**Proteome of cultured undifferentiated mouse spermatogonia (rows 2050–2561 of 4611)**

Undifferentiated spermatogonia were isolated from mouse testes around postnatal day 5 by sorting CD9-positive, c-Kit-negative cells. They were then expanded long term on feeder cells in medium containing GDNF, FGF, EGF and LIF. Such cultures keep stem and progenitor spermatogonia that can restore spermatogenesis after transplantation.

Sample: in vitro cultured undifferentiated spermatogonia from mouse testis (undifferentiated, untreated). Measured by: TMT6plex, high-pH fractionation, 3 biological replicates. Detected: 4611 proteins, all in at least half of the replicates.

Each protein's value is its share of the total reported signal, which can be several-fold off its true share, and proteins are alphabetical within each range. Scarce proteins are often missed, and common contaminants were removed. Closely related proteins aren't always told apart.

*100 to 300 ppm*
gene,description
Acat2,"Acetyl-CoA acetyltransferase, cytosolic"
Acot13,Acyl-coenzyme A thioesterase 13
Aen,Apoptosis-enhancing nuclease
Aldh4a1,"Delta-1-pyrroline-5-carboxylate dehydrogenase, mitochondrial"
Anapc4,Anaphase-promoting complex subunit 4
Anapc5,Anaphase-promoting complex subunit 5
Anp32a,Acidic leucine-rich nuclear phosphoprotein 32 family member A
Asap1,"Arf-GAP with SH3 domain, ANK repeat and PH domain-containing protein 1"
Atxn2,Ataxin-2
Babam2,BRISC and BRCA1-A complex member 2
Bdh1,"D-beta-hydroxybutyrate dehydrogenase, mitochondrial"
Bnip1,Vesicle transport protein SEC20
Cert1,Ceramide transfer protein
Cgn,Cingulin
Clip1,CAP-Gly domain-containing linker protein 1
Cmas,N-acylneuraminate cytidylyltransferase
Cnot10,CCR4-NOT transcription complex subunit 10
Crmp1,Dihydropyrimidinase-related protein 1
Cstf2t,Cleavage stimulation factor subunit 2 tau variant
Ctnnd1,Catenin delta-1
Cttnbp2nl,CTTNBP2 N-terminal-like protein
Dctd,Deoxycytidylate deaminase
Dicer1,Endoribonuclease Dicer
Dlgap5,Disks large-associated protein 5
Dsp,Desmoplakin
Edrf1,Erythroid differentiation-related factor 1
Elp4,Elongator complex protein 4
Fam76b,Protein FAM76B
Fbxl19,F-box/LRR-repeat protein 19
Galk1,Galactokinase
Gkap1,G kinase-anchoring protein 1
Gnb2,Guanine nucleotide-binding protein G(I)/G(S)/G(T) subunit beta-2
Gsto1,Glutathione S-transferase omega-1
Hint2,Adenosine 5'-monophosphoramidase HINT2
Hmgcl,"Hydroxymethylglutaryl-CoA lyase, mitochondrial"
Hnrnph1,Heterogeneous nuclear ribonucleoprotein H
Imp4,U3 small nucleolar ribonucleoprotein protein IMP4
Inpp5b,"Type II inositol 1,4,5-trisphosphate 5-phosphatase"
Jade1,Protein Jade-1
Jarid2,Protein Jumonji
Kif5c,Kinesin heavy chain isoform 5C
Kmt2a,Histone-lysine N-methyltransferase 2A
Lsm3,U6 snRNA-associated Sm-like protein LSm3
Ltn1,E3 ubiquitin-protein ligase listerin
Mbd3,Methyl-CpG binding domain protein 3
Mcts2,Malignant T-cell-amplified sequence 2
Mepce,7SK snRNA methylphosphate capping enzyme
Mettl3,N(6)-adenosine-methyltransferase catalytic subunit METTL3
Mrpl40,Large ribosomal subunit protein mL40
Mt2,Metallothionein-2
Mydgf,Myeloid-derived growth factor
Naxe,NAD(P)H-hydrate epimerase
Nemp1,Nuclear envelope integral membrane protein 1
Noc3l,Nucleolar complex protein 3 homolog
Nrf1,Nuclear respiratory factor 1
Nsa2,Ribosome biogenesis protein NSA2 homolog
Otud4,OTU domain-containing protein 4
Papola,Poly(A) polymerase alpha
Pex1,Peroxisomal ATPase PEX1
Pfkm,"ATP-dependent 6-phosphofructokinase, muscle type"
Pip4p1,"Type 1 phosphatidylinositol 4,5-bisphosphate 4-phosphatase"
Pola2,DNA polymerase alpha subunit B
Polr2h,"DNA-directed RNA polymerases I, II, and III subunit RPABC3"
Ptbp3,Polypyrimidine tract-binding protein 3
Ptpn2,Tyrosine-protein phosphatase non-receptor type 2
Pwp1,Periodic tryptophan protein 1 homolog
Rcl1,RNA 3'-terminal phosphate cyclase-like protein
Rdh13,Retinol dehydrogenase 13
Rictor,Rapamycin-insensitive companion of mTOR
Riox1,Ribosomal oxygenase 1
Rpa2,Replication protein A 32 kDa subunit
Rpl39l,Large ribosomal subunit protein eL39-like
Sdc4,Syndecan-4
Sec16a,Protein transport protein Sec16A
Sh3bgrl3,SH3 domain-binding glutamic acid-rich-like protein 3
Sh3bp1,SH3 domain-binding protein 1
Sirt1,NAD-dependent protein deacetylase sirtuin-1
Slc25a11,Mitochondrial 2-oxoglutarate/malate carrier protein
Smarcd1,SWI/SNF-related matrix-associated actin-dependent regulator of chromatin subfamily D member 1
Spag7,Sperm-associated antigen 7
Spout1,28S rRNA (uridine-N(3))-methyltransferase
Spryd4,SPRY domain-containing protein 4
Timm8b,Mitochondrial import inner membrane translocase subunit Tim8 B
Tmprss13,Transmembrane protease serine 13
Trappc8,Trafficking protein particle complex 8
Ttc4,Tetratricopeptide repeat protein 4
Txnl4a,Thioredoxin-like protein 4A
Ube2j1,Ubiquitin-conjugating enzyme E2 J1
Wdr55,WD repeat-containing protein 55
Wdr91,WD repeat-containing protein 91
Znf518a,Zinc finger protein 518A
Zscan21,Zinc finger and SCAN domain-containing protein 21

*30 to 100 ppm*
gene,name
Aarsd1,Alanyl-tRNA editing protein Aarsd1
Abcb6,ATP-binding cassette sub-family B member 6
Abt1,Activator of basal transcription 1
Acad11,Acyl-CoA dehydrogenase family member 11
Acads,"Short-chain specific acyl-CoA dehydrogenase, mitochondrial"
Acbd3,Golgi resident protein GCP60
Acbd6,Acyl-CoA-binding domain-containing protein 6
Acot7,Cytosolic acyl coenzyme A thioester hydrolase
Acy3,N-acyl-aromatic-L-amino acid amidohydrolase (carboxylate-forming)
Adnp,Activity-dependent neuroprotector homeobox protein
Agk,"Acylglycerol kinase, mitochondrial"
Ahdc1,Transcription factor Gibbin
Akap12,A-kinase anchor protein 12
Akap13,A-kinase anchor protein 13
Anapc2,Anaphase-promoting complex subunit 2
Anp32e,Acidic leucine-rich nuclear phosphoprotein 32 family member E
Ap3b1,AP-3 complex subunit beta-1
Aplf,Aprataxin and PNK-like factor
Apoo,MICOS complex subunit Mic26
Arhgef1,Rho guanine nucleotide exchange factor 1
Arhgef7,Rho guanine nucleotide exchange factor 7
Arl1,ADP-ribosylation factor-like protein 1
Arl3,ADP-ribosylation factor-like protein 3
Armc10,Armadillo repeat-containing protein 10
Armh3,Armadillo-like helical domain-containing protein 3
Arpc1a,Actin-related protein 2/3 complex subunit 1A
Arpc3,Actin-related protein 2/3 complex subunit 3
Arpc5,Actin-related protein 2/3 complex subunit 5
Arpp19,cAMP-regulated phosphoprotein 19
Asah1,Acid ceramidase
Asf1b,Histone chaperone ASF1B
Atp6v0d1,V-type proton ATPase subunit d 1
Atp6v1g1,V-type proton ATPase subunit G 1
Aurkb,Aurora kinase B
Bax,Apoptosis regulator BAX
Bles03,UPF0696 protein C11orf68 homolog
Bltp3a,Bridge-like lipid transfer protein family member 3A
Brd1,Bromodomain-containing protein 1
Brk1,Protein BRICK1
Brpf1,Peregrin
Btaf1,B-TFIID TATA-box binding protein associated factor 1
Bub1b,Mitotic checkpoint serine/threonine-protein kinase BUB1 beta
Bzw2,eIF5-mimic protein 1
Camk2g,Calcium/calmodulin-dependent protein kinase type II subunit gamma
Cbl,E3 ubiquitin-protein ligase CBL
Cc2d1a,Coiled-coil and C2 domain-containing protein 1A
Ccdc112,Coiled-coil domain-containing protein 112
Ccdc117,Coiled-coil domain-containing protein 117
Ccdc12,Coiled-coil domain-containing protein 12
Ccnb1,G2/mitotic-specific cyclin-B1
Cd2bp2,CD2 antigen cytoplasmic tail-binding protein 2
Cd9,CD9 antigen
Cdk5,Cyclin-dependent kinase 5
Cdk5rap3,CDK5 regulatory subunit-associated protein 3
Cdkn2aipnl,CDKN2AIP N-terminal-like protein
Cenpv,Centromere protein V
Cetn2,Centrin-2
Chek1,Serine/threonine-protein kinase Chk1
Chmp1b2,Charged multivesicular body protein 1B2
Chrac1,Chromatin accessibility complex protein 1
Clic6,Chloride intracellular channel protein 6
Cnot11,CCR4-NOT transcription complex subunit 11
Coa3,"Cytochrome c oxidase assembly factor 3 homolog, mitochondrial"
Coa7,Cytochrome c oxidase assembly factor 7
Cog6,Conserved oligomeric Golgi complex subunit 6
Colgalt1,Procollagen galactosyltransferase 1
Cope,Coatomer subunit epsilon
Coro1b,Coronin-1B
Cryz,Quinone oxidoreductase
Ctbp1,C-terminal-binding protein 1
Cul2,Cullin-2
Cuta,Protein CutA
Cwc27,Spliceosome-associated protein CWC27 homolog
Cyb5r1,NADH-cytochrome b5 reductase 1
Dab2ip,Disabled homolog 2-interacting protein
Dag1,Dystroglycan 1
Dap3,Small ribosomal subunit protein mS29
Dcaf1,DDB1- and CUL4-associated factor 1
Dcp1a,mRNA-decapping enzyme 1A
Ddb2,DNA damage-binding protein 2
Ddi2,Protein DDI1 homolog 2
Ddx43,RNA helicase
Dera,Deoxyribose-phosphate aldolase
Dffa,DNA fragmentation factor subunit alpha
Dgcr8,Microprocessor complex subunit DGCR8
Dhrs4,Dehydrogenase/reductase SDR family member 4
Dimt1,Dimethyladenosine transferase
Dnaaf10,Dynein axonemal assembly factor 10
Dnajc11,DnaJ homolog subfamily C member 11
Dnajc3,DnaJ homolog subfamily C member 3
Dock5,Dedicator of cytokinesis protein 5
Dpm1,Dolichol-phosphate mannosyltransferase subunit 1
Dpysl5,Dihydropyrimidinase-related protein 5
Drg2,Developmentally-regulated GTP-binding protein 2
Dync2h1,Cytoplasmic dynein 2 heavy chain 1
Dyrk1a,Dual specificity tyrosine-phosphorylation-regulated kinase 1A
Ech1,"Delta(3,5)-Delta(2,4)-dienoyl-CoA isomerase, mitochondrial"
Eci2,Enoyl-CoA delta isomerase 2
Edc3,Enhancer of mRNA-decapping protein 3
Efhd2,EF-hand domain-containing protein D2
Eif1/Eif1b,Eukaryotic translation initiation factor 1
Eif2s3x,"Eukaryotic translation initiation factor 2 subunit 3, X-linked"
Elmo2,Engulfment and cell motility protein 2
Emc2,ER membrane protein complex subunit 2
Emd,Emerin
Enah,Protein enabled homolog
Epb41,Protein 4.1
Epha2,Ephrin type-A receptor 2
Epm2aip1,EPM2A-interacting protein 1
Epn2,Epsin-2
Exosc5,Exosome complex component RRP46
Exosc8,Exosome complex component RRP43
Exosc9,Exosome complex component RRP45
Ezh1,Histone-lysine N-methyltransferase EZH1
Fabp9,Fatty acid-binding protein 9
Faf2,FAS-associated factor 2
Fam169a,Soluble lamin-associated protein of 75 kDa
Fam193a,Protein FAM193A
Fbxo28,F-box only protein 28
Fbxo6,F-box only protein 6
Fermt2,Fermitin family homolog 2
Fgd6,"FYVE, RhoGEF and PH domain-containing protein 6"
Fhl1,Four and a half LIM domains protein 1
Fkbp2,Peptidyl-prolyl cis-trans isomerase FKBP2
Fkbp8,Peptidyl-prolyl cis-trans isomerase FKBP8
Fmnl3,Formin-like protein 3
Foxo1/Foxo6,Forkhead box protein O1
Fth1,Ferritin heavy chain
Fyco1,FYVE and coiled-coil domain-containing protein 1
Gaa,Lysosomal alpha-glucosidase
Gabpa,GA-binding protein alpha chain
Gbf1,Golgi-specific brefeldin A-resistance guanine nucleotide exchange factor 1
Gclm,Glutamate--cysteine ligase regulatory subunit
Gigyf1,GRB10-interacting GYF protein 1
Gins1,DNA replication complex GINS protein PSF1
Gins3,DNA replication complex GINS protein PSF3
Gipc1,PDZ domain-containing protein GIPC1
Glt8d1,Glycosyltransferase 8 domain-containing protein 1
Gm55359,"Predicted gene, 55359"
Gmppa,Mannose-1-phosphate guanylyltransferase regulatory subunit alpha
Gmpr2,GMP reductase 2
Gns,N-acetylglucosamine-6-sulfatase
Gpat2,"Glycerol-3-phosphate acyltransferase 2, mitochondrial"
Gpatch11,G patch domain-containing protein 11
Gps1,COP9 signalosome complex subunit 1
Gsk3a,Glycogen synthase kinase-3 alpha
Gstm1,Glutathione S-transferase Mu 1
Gstt2,Glutathione S-transferase theta-2
Gtse1,G2 and S phase-expressed protein 1
H2-K1,"H-2 class I histocompatibility antigen, K-D alpha chain"
Hax1,HCLS1-associated protein X-1
Hdhd5,Haloacid dehalogenase-like hydrolase domain-containing 5
Helz,Probable helicase with zinc finger domain
Herc4,Probable E3 ubiquitin-protein ligase HERC4
Hmmr,Hyaluronan mediated motility receptor
Hnrnph3,Heterogeneous nuclear ribonucleoprotein H3
Hook1,Protein Hook homolog 1
Hook3,Protein Hook homolog 3
Hpf1,Histone PARylation factor 1
Hs1bp3,HCLS1-binding protein 3
Hscb,Iron-sulfur cluster co-chaperone protein HscB
Hsdl2,Hydroxysteroid dehydrogenase-like protein 2
Ift81,Intraflagellar transport protein 81 homolog
Ilk,Scaffold protein ILK
Ints7,Integrator complex subunit 7
Ints8,Integrator complex subunit 8
Isoc2a,Isochorismatase domain-containing protein 2A
Ivd,"Isovaleryl-CoA dehydrogenase, mitochondrial"
Kansl2,KAT8 regulatory NSL complex subunit 2
Katna1,Katanin p60 ATPase-containing subunit A1
Katnb1,Katanin p80 WD40 repeat-containing subunit B1
Kbtbd8,Kelch repeat and BTB domain-containing protein 8
Kdm1b,Lysine-specific histone demethylase 1B
Kdm2a,Lysine-specific demethylase 2A
Kdm3b,Lysine-specific demethylase 3B
Kdm5a,Lysine-specific demethylase 5A
Kiaa2013,Uncharacterized protein KIAA2013
Kif18a,Kinesin-like protein KIF18A
Kif1b,Kinesin-like protein KIF1B
Kif22,Kinesin-like protein KIF22
Kmt2b,Histone-lysine N-methyltransferase 2B
Kpna3,Importin subunit alpha-4
Kri1,Protein KRI1 homolog
Leo1,RNA polymerase-associated protein LEO1
Lin7c,Protein lin-7 homolog C
Lrr1,Leucine-rich repeat protein 1
Lsm14a,Protein LSM14 homolog A
Lsm14b,Protein LSM14 homolog B
Maco1,Macoilin
Map2k4,Dual specificity mitogen-activated protein kinase kinase 4
Mapk14,Mitogen-activated protein kinase 14
Mapk8,Mitogen-activated protein kinase 8
Med23,Mediator of RNA polymerase II transcription subunit 23
Med27,Mediator of RNA polymerase II transcription subunit 27
Mettl13,eEF1A lysine and N-terminal methyltransferase
Mgme1,Mitochondrial genome maintenance exonuclease 1
Mia2,Melanoma inhibitory activity protein 2
Mix23,Protein MIX23
Mphosph6,M-phase phosphoprotein 6
Mphosph8,M-phase phosphoprotein 8
Mpi,Mannose-6-phosphate isomerase
Mrpl1,Large ribosomal subunit protein uL1m
Mrpl15,Large ribosomal subunit protein uL15m
Mrpl22,Large ribosomal subunit protein uL22m
Mrpl27,Large ribosomal subunit protein bL27m
Mrpl3,Large ribosomal subunit protein uL3m
Mrpl39,Large ribosomal subunit protein mL39
Mrpl47,Large ribosomal subunit protein uL29m
Mrpl49,Large ribosomal subunit protein mL49
Mrps14,Small ribosomal subunit protein uS14m
Mrps16,Small ribosomal subunit protein bS16m
Mrps17,Small ribosomal subunit protein uS17m
Mrps2,Small ribosomal subunit protein uS2m
Mrps22,Small ribosomal subunit protein mS22
Mrps31,Small ribosomal subunit protein mS31
Mrps5,Small ribosomal subunit protein uS5m
Mt1,Metallothionein-1
Mtor,Serine/threonine-protein kinase mTOR
Mtx1,Metaxin
Mxra7,Matrix-remodeling-associated protein 7
Myo18a,Unconventional myosin-XVIIIa
N4bp1,NEDD4-binding protein 1
N4bp2l2,NEDD4-binding protein 2-like 2
Napg,Gamma-soluble NSF attachment protein
Ncaph2,Condensin-2 complex subunit H2
Ndrg3,Protein NDRG3
Ndufa12,NADH dehydrogenase [ubiquinone] 1 alpha subcomplex subunit 12
Ndufa5,NADH dehydrogenase [ubiquinone] 1 alpha subcomplex subunit 5
Ndufa6,NADH dehydrogenase [ubiquinone] 1 alpha subcomplex subunit 6
Ndufab1,"Acyl carrier protein, mitochondrial"
Ndufs2,"NADH dehydrogenase [ubiquinone] iron-sulfur protein 2, mitochondrial"
Nfu1,"NFU1 iron-sulfur cluster scaffold homolog, mitochondrial"
Nipbl,Nipped-B-like protein
Nle1,Notchless protein homolog 1
Nmt1,Glycylpeptide N-tetradecanoyltransferase 1
Nol11,Nucleolar protein 11
Nom1,Nucleolar MIF4G domain-containing protein 1
Nop10,H/ACA ribonucleoprotein complex subunit 3
Nova2/Nova1,RNA-binding protein Nova-2
Npc2,NPC intracellular cholesterol transporter 2
Nudt5,ADP-sugar pyrophosphatase
Nuf2,Kinetochore protein Nuf2
Nufip1,FMR1-interacting protein NUFIP1
Nup58,Nucleoporin p58/p45
Nup62,Nuclear pore glycoprotein p62
Oard1,ADP-ribose glycohydrolase OARD1
Orc2,Origin recognition complex subunit 2
Osbpl3,Oxysterol-binding protein-related protein 3
P4ha2,Prolyl 4-hydroxylase subunit alpha-2
Paat,ATPase PAAT
Pak1,Serine/threonine-protein kinase PAK 1
Pals2,Protein PALS2
Pam16,Mitochondrial import inner membrane translocase subunit TIM16
Pcid2,PCI domain-containing protein 2
Pck2,"Phosphoenolpyruvate carboxykinase [GTP], mitochondrial"
Pcmt1,Protein-L-isoaspartate(D-aspartate) O-methyltransferase
Pde6d,"Retinal rod rhodopsin-sensitive cGMP 3',5'-cyclic phosphodiesterase subunit delta"
Pdpr,"Pyruvate dehydrogenase phosphatase regulatory subunit, mitochondrial"
Pex19,Peroxisomal biogenesis factor 19
Pfkp,"ATP-dependent 6-phosphofructokinase, platelet type"
Pgm2l1,"Glucose 1,6-bisphosphate synthase"
Phf6,PHD finger protein 6
Phpt1,14 kDa phosphohistidine phosphatase
Pin1,Peptidyl-prolyl cis-trans isomerase NIMA-interacting 1
Plcb3,"1-phosphatidylinositol 4,5-bisphosphate phosphodiesterase beta-3"
Plod2,"Procollagen-lysine,2-oxoglutarate 5-dioxygenase 2"
Pmf1,Polyamine-modulated factor 1
Pms1,"PMS1 homolog 1, mismatch repair system component"
Pnp,Purine nucleoside phosphorylase
Pnpla6,Patatin-like phospholipase domain-containing protein 6
Polr2d,DNA-directed RNA polymerase II subunit RPB4
Polr3a,DNA-directed RNA polymerase
Polr3c,DNA-directed RNA polymerase III subunit RPC3
Pop4,Ribonuclease P protein subunit p29
Ppil3,Peptidyl-prolyl cis-trans isomerase-like 3
Ppox,Protoporphyrinogen oxidase
Ppp1cc,Serine/threonine-protein phosphatase PP1-gamma catalytic subunit
Ppp1r8,Nuclear inhibitor of protein phosphatase 1
Ppp2cb,Serine/threonine-protein phosphatase 2A catalytic subunit beta isoform
Ppp6r3,Serine/threonine-protein phosphatase 6 regulatory subunit 3
Pqbp1,Polyglutamine-binding protein 1
Prkar2b,cAMP-dependent protein kinase type II-beta regulatory subunit
Psap,Prosaposin
Ptbp2,Polypyrimidine tract-binding protein 2
Ptms,Parathymosin
Ptrh2,"Peptidyl-tRNA hydrolase 2, mitochondrial"
Pwp2,Periodic tryptophan protein 2 homolog
Q3TTL0,Uncharacterized protein C3orf38 homolog
Q9CWU4,UPF0690 protein C1orf52 homolog
Rab35,Ras-related protein Rab-35
Rab8a,Ras-related protein Rab-8A
Rad18,E3 ubiquitin-protein ligase RAD18
Rai1,Retinoic acid-induced protein 1
Rala,Ras-related protein Ral-A
Rap1gds1,Rap1 GTPase-GDP dissociation stimulator 1
Rbpj,Recombining binding protein suppressor of hairless
Relch,RAB11-binding protein RELCH
Rexo4,RNA exonuclease 4
Rfk,Riboflavin kinase
Rftn1,Raftlin
Rhox2a,Reproductive homeobox 2A
Rmdn3,Regulator of microtubule dynamics protein 3
Rnaseh2b,Ribonuclease H2 subunit B
Rnf20,E3 ubiquitin-protein ligase BRE1A
Rnf40,E3 ubiquitin-protein ligase BRE1B
Rpa3,Replication protein A 14 kDa subunit
Rpia,Ribose-5-phosphate isomerase
Rprd2,Regulation of nuclear pre-mRNA domain-containing protein 2
Rrm2,Ribonucleoside-diphosphate reductase subunit M2
Rrp1,Ribosomal RNA processing protein 1 homolog A
Rrp7a,Ribosomal RNA-processing protein 7 homolog A
Rsc1a1,Regulatory solute carrier protein family 1 member 1
Rsu1,Ras suppressor protein 1
RtcA,RNA 3'-terminal phosphate cyclase
S100a11,Protein S100-A11
S100a6,Protein S100-A6
Sacm1l,Phosphatidylinositol-3-phosphatase SAC1
Sar1a,Small COPII coat GTPase SAR1A
Scaf1,"Splicing factor, arginine/serine-rich 19"
Scaf11,SR-related CTD-associated factor 11
Sdf2l1,Stromal cell-derived factor 2-like protein 1
Sec23a,Protein transport protein Sec23A
Sec24d,"SEC24 homolog D, COPII coat complex component"
Sec61b,Protein transport protein Sec61 subunit beta
Setdb1,Histone-lysine N-methyltransferase SETDB1
Sf3a2,Splicing factor 3A subunit 2
Sf3b5,Splicing factor 3B subunit 5
Sgo2b,Shugoshin 2B
Shq1,Protein SHQ1 homolog
Slu7,Pre-mRNA-splicing factor SLU7
Slx9,Ribosome biogenesis protein SLX9 homolog
Smg6,Telomerase-binding protein EST1A
Snap29,Synaptosomal-associated protein 29
Snrnp27,U4/U6.U5 small nuclear ribonucleoprotein 27 kDa protein
Snx27,Sorting nexin-27
Snx8,Sorting nexin-8
Snx9,Sorting nexin-9
Spag1,Sperm-associated antigen 1
Specc1,Cytospin-B
Spg11,Spatacsin
Spr,Sepiapterin reductase
Sptbn2,Spectrin beta chain
Srfbp1,Serum response factor-binding protein 1
Srpk2,SRSF protein kinase 2
Srsf4,Serine/arginine-rich splicing factor 4
Ssr1,Translocon-associated protein subunit alpha
Stat5a,Signal transducer and activator of transcription 5A
Stau2,Double-stranded RNA-binding protein Staufen homolog 2
Stx4,Syntaxin-4
Sun2,SUN domain-containing protein 2
Supt4h1b/Supt4h1a,Transcription elongation factor SPT4-B
Supv3l1,"ATP-dependent RNA helicase SUPV3L1, mitochondrial"
Swt1,Transcriptional protein SWT1
Taf15,"TAF15 RNA polymerase II, TATA box binding protein (TBP)-associated factor"
Taf6,Transcription initiation factor TFIID subunit 6
Taf7l,Transcription initiation factor TFIID subunit 7-like
Tbc1d10a,TBC1 domain family member 10A
Tbl3,Transducin beta-like protein 3
Tcf25,Ribosome quality control complex subunit TCF25
Tdp1,Tyrosyl-DNA phosphodiesterase 1
Tecr,Very-long-chain enoyl-CoA reductase
Timm8a1,Mitochondrial import inner membrane translocase subunit Tim8 A
Tm9sf3,Transmembrane 9 superfamily member 3
Tma7,Translation machinery-associated protein 7
Tmco1,Calcium load-activated calcium channel
Tmem11,"Transmembrane protein 11, mitochondrial"
Tmod3,Tropomodulin-3
Tmx1,Thioredoxin-related transmembrane protein 1
Toe1,Target of EGR1 protein 1
Tollip,Toll-interacting protein
Tomm22,Mitochondrial import receptor subunit TOM22 homolog
Tonsl,Tonsoku-like protein
Topbp1,DNA topoisomerase 2-binding protein 1
Tox4,TOX high mobility group box family member 4
Tpm3,"Tropomyosin 3, gamma"
Trappc11,Trafficking protein particle complex subunit 11
Trim6,Tripartite motif-containing protein 6
Triobp,TRIO and F-actin-binding protein
Trip10,Cdc42-interacting protein 4
Tsc2,Tuberin
Tsg101,Tumor susceptibility gene 101 protein
Ttc5,Tetratricopeptide repeat protein 5
Tubg1/Tubg2,Tubulin gamma-1 chain
Tyw1,S-adenosyl-L-methionine-dependent tRNA 4-demethylwyosine synthase TYW1
Uba5,Ubiquitin-like modifier-activating enzyme 5
Ube2c,Ubiquitin-conjugating enzyme E2 C
Ube2q1,Ubiquitin-conjugating enzyme E2 Q1
Ubl5,Ubiquitin-like protein 5
Ubqln1,Ubiquilin-1
Ufl1,E3 UFM1-protein ligase 1
Uqcrfs1,"Cytochrome b-c1 complex subunit Rieske, mitochondrial"
Uqcrh,"Cytochrome b-c1 complex subunit 6, mitochondrial"
Urb2,URB2 ribosome biogenesis 2 homolog (S. cerevisiae)
Utp14a,U3 small nucleolar RNA-associated protein 14 homolog A
Vamp7,Vesicle-associated membrane protein 7
Vars2,"Valine--tRNA ligase, mitochondrial"
Vps11,Vacuolar protein sorting-associated protein 11 homolog
Vps33b,Vacuolar protein sorting-associated protein 33B
Vps36,Vacuolar protein-sorting-associated protein 36
Vrk1,Serine/threonine-protein kinase VRK1
Wapl,Wings apart-like protein homolog
Washc1,WASH complex subunit 1
Washc2,WASH complex subunit 2
Wdr11,WD repeat-containing protein 11
Wdr26,WD repeat-containing protein 26
Wdr48,WD repeat-containing protein 48
Wdr6,tRNA (34-2'-O)-methyltransferase regulator WDR6
Wdr75,WD repeat-containing protein 75
Wdr90,WD repeat-containing protein 90
Wiz,Protein Wiz
Wtap,Pre-mRNA-splicing regulator WTAP
Ywhah,14-3-3 protein eta
Zbed5,SCAN domain containing 3
Zc3h18,Zinc finger CCCH domain-containing protein 18
Zc3hav1,Zinc finger CCCH-type antiviral protein 1
Zc3hc1,Zinc finger C3HC-type protein 1
Zgpat,Zinc finger CCCH-type with G patch domain-containing protein
Znf598,E3 ubiquitin-protein ligase ZNF598
Znrd2,Protein ZNRD2
Zwilch,Protein zwilch homolog